== Coiled-coil domain containing 88C (Ccdc88c), Rattus norvegicus [D4A9W1] ==

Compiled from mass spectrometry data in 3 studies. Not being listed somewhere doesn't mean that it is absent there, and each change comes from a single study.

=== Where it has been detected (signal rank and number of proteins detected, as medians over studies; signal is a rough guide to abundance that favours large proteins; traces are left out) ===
• R28 cells  #1900 of 4200 (1 study)
• cardiomyocytes  #2400 of 4000 (1 study)
• heart primordium  #4300 of 7200 (1 study)